## Acyl-CoA thioesterase 9 (Acot9), Rattus norvegicus

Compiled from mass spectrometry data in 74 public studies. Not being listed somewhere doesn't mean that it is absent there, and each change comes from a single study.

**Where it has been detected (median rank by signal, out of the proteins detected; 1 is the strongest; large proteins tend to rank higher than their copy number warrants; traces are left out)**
Sertoli cells; rank 170 of 4400 (1 study)
spinal cord; rank 370 of 6700 (2 studies, 130 to 620)
left ventricle; rank 490 of 5400 (1 study)
prostate; rank 480 of 3900 (1 study)
right ventricle; rank 590 of 5300 (1 study)
neurointermediate lobe of pituitary; rank 700 of 7400 (2 studies, 660 to 730)
medial prefrontal cortex; rank 560 of 4500 (1 study)
left atrium; rank 640 of 5600 (1 study)
NR8383 cells; rank 670 of 6000 (1 study)
heart left ventricle; rank 510 of 3300 (4 studies, 310 to 1100)
right atrium; rank 670 of 5700 (1 study)
hippocampus; rank 640 of 4200 (10 studies, middle half 490 to 800)
spermatocytes; rank 670 of 4300 (1 study)
bone marrow mesenchymal stromal cells; rank 930 of 7300 (1 study)
heart; rank 740 of 4300 (8 studies, middle half 620 to 920)
atrial cardiomyocytes; rank 760 of 4400 (1 study)
frontal cortex; rank 880 of 5800 (2 studies, 600 to 1200)
spermatids; rank 810 of 4200 (1 study)
nucleus accumbens; rank 960 of 5900 (2 studies, 850 to 1100)
cerebellar white matter; rank 880 of 4900 (1 study)
neocortex; rank 720 of 3300 (1 study)
cardiomyocyte-neuron co-culture; rank 630 of 2500 (1 study)
kidney tubules; rank 1000 of 5900 (1 study)
brain; rank 760 of 3300 (5 studies, 440 to 1000)
cerebellum molecular layer; rank 1000 of 5100 (1 study)
cardiomyocytes; rank 930 of 4000 (3 studies, 880 to 2000)
medial amygdala; rank 1000 of 4500 (1 study)
kidney; rank 1300 of 6200 (4 studies, 1100 to 1500)
glomerulus; rank 1300 of 6200 (1 study)
cortical neurons; rank 1200 of 4700 (1 study)
cardiac fibroblasts; rank 920 of 2800 (1 study)
cultured neuronal cells; rank 1600 of 6300 (1 study)
spinal dorsal horn; rank 830 of 1700 (1 study)
INS-1 cells; rank 1400 of 5000 (1 study)
thymus; rank 1300 of 3800 (1 study)
INS-1E cells; rank 2300 of 10000 (1 study)
visual cortex; rank 1100 of 1900 (1 study)
biotube graft; rank 970 of 1600 (1 study)
lung; rank 2200 of 7600 (2 studies, 1700 to 2700)
cerebral cortex; rank 1600 of 3900 (1 study)
trigeminal ganglion; rank 1800 of 4800 (1 study)
submandibular gland; rank 1900 of 4700 (1 study)
ovary; rank 1300 of 2400 (1 study)
R28 cells; rank 1900 of 4200 (1 study)
primitive heart tube; rank 2700 of 7100 (1 study)
astrocytes; rank 2100 of 3700 (1 study)
PC12 cells; rank 2100 of 3700 (2 studies)
heart primordium; rank 3000 of 7200 (1 study)
oligodendrocyte precursor cells; rank 2300 of 3400 (1 study)
testis; rank 3600 of 5600 (1 study)

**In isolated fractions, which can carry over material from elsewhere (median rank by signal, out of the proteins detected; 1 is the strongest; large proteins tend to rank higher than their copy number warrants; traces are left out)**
frontal cortex, synaptosomes; rank 360 of 6700 (1 study)
hippocampus, synaptosomes; rank 240 of 2100 (1 study)
hippocampus, synaptoneurosomes; rank 430 of 3800 (1 study)
INS-1E cells, membranes; rank 1000 of 9300 (1 study)
striatum, membranes; rank 570 of 2400 (1 study)
right ventricle, mitochondria; rank 660 of 2500 (1 study)

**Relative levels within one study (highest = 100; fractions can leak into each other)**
kidney 100, lung 66, skeletal muscle 30, testis 21
fractions of INS-1E cells: membranes 100, whole 39, nucleus 19, cytoplasm 1

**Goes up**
angiotumoroid (tumor cells plus microvascular fragments) vs tumor cell spheroid — angiotumoroids of primary rat breast tumor cells co-cultured with adipose-derived microvascular fragments in low-attachment culture vs spheroids of primary rat breast tumor cells grown in low-attachment culture — 1.9-fold (n=4)
angiotumoroid (tumor cells plus microvascular fragments) vs microvascular fragment spheroid — angiotumoroids of primary rat breast tumor cells co-cultured with adipose-derived microvascular fragments in low-attachment culture vs spheroids of rat adipose-derived microvascular fragments grown in low-attachment culture — 1.8-fold (n=4)
3 days of differentiation vs undifferentiated myoblasts — membrane-enriched fraction of rat L6 myoblast cell line differentiated into myotubes — 1.5-fold (n=3)
7-day myotubes vs undifferentiated myoblasts — membrane-enriched fraction of rat L6 myoblast cell line differentiated into myotubes — 2.3-fold (n=3)

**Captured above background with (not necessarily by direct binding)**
AKAP2 immunoprecipitation vs control IgG — anti-AKAP2 immunoprecipitations from primary rat cardiac fibroblasts — quantified only in AKAP2 IP (n=3)

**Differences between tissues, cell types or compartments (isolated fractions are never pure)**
brain vs liver — Rattus norvegicus — quantified only in brain (n=3)
cytoplasm vs total lysate — Rattus norvegicus INS-1E cells — 68-fold lower (n=3)
membrane fraction vs total lysate — Rattus norvegicus INS-1E cells — 2.1-fold higher (n=3)
nucleus vs total lysate — Rattus norvegicus INS-1E cells — 2.2-fold lower (n=3)
kidney vs liver — Rattus norvegicus — quantified only in kidney (n=3)
left atrium vs left ventricle — heart tissue of rats — 1.6-fold lower (n=3)
lung vs kidney — Rattus norvegicus — 1.6-fold lower (n=4)
leg muscle vs kidney — Rattus norvegicus — 3.1-fold lower (n=4)
testis vs kidney — Rattus norvegicus — 4.7-fold lower (n=4)